## Protein changes in human SW480 colorectal cancer cells 48 h after miR-497-5p mimic transfection

SW480 colorectal cancer cells were transfected with a synthetic mimic of miR-497-5p and compared with cells given a control mimic, cel-miR-39-3p, a nematode microRNA with no human targets. Total protein was analysed 48 h later. miR-497-5p shares its seed sequence with miR-195-5p and other miR-15 family members, so these microRNAs repress overlapping target sets. SW480 is a microsatellite-stable line with mutant p53.

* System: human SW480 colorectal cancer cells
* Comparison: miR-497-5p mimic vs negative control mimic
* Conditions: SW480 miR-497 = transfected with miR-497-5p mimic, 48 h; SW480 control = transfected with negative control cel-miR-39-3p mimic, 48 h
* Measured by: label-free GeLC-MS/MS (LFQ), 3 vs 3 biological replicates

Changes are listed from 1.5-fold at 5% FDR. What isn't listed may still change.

Of 2613 proteins tested, 11 were higher and 16 lower in “SW480 miR-497” than in “SW480 control”.

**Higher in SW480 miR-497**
gene name,fold change,q
DSP,2×,0.04
PDHX,1.9×,0.04
SLC5A3,1.7×,0.03
CTNNB1,1.6×,0.003
ACSL1,1.6×,0.03
BCAT2,1.6×,0.02
GFUS,1.6×,0.04
SERPINE1,1.5×,0.04
TGFBI,1.5×,0.03
TPP1,1.5×,0.04
GSN,1.5×,0.003

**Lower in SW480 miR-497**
gene,fold change,q
ANLN,3.2×,0.002
APP,2.1×,0.04
UBE2C,2.1×,0.04
TYMS,2×,0.009
FDFT1,2×,0.05
MDC1,2×,0.04
H1-2,1.9×,0.004
HELLS,1.8×,0.02
CWC22,1.8×,0.05
SLC25A22/SLC25A18,1.8×,0.04
SRPRA,1.7×,0.02
SLC12A2,1.6×,0.05
CCNB1,1.6×,0.02
PBK,1.6×,0.03
H1-4/H1-1/H1-6,1.5×,0.004
RACGAP1,1.5×,0.02

Several proteins of mitosis and cytokinesis are lower, among them anillin, UBE2C, cyclin B1, RACGAP1 and PBK, along with thymidylate synthase. The proteins that rise include beta-catenin, desmoplakin and the secreted or matrix-associated proteins PAI-1 (SERPINE1) and TGFBI.